# VWA1, von Willebrand factor A domain containing 1, Canis lupus

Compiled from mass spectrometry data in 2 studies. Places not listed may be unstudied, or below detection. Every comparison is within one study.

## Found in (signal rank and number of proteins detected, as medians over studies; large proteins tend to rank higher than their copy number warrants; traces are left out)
* cerebrospinal fluid | rank 320 of 1000 (1 study)
* mammary tumor | rank 1200 of 2000 (1 study)

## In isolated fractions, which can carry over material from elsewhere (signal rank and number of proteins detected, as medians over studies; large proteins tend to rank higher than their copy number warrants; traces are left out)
* cerebrospinal fluid, SEC fraction 4 | rank 260 of 1100 (1 study)
* cerebrospinal fluid, SEC fraction 5 | rank 270 of 1200 (1 study)